**pyrG (CTP synthase) in Vibrio cholerae [Q9KPC4]**

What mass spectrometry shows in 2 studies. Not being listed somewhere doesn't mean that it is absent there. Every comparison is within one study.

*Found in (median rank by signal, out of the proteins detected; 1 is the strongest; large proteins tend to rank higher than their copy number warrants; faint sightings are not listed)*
cultured cells; #110 of 2200 (1 study)

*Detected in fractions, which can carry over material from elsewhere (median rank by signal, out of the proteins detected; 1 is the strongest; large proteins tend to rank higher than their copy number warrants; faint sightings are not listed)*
cultured cells, membranes; #460 of 1700 (1 study)

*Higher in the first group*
Vibrio cholerae cells; luxO and hapR double knockout vs luxO knockout: 1.3x (n=4)

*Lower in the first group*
Vibrio cholerae cells; luxO knockout vs wild type: 1.4x (n=4)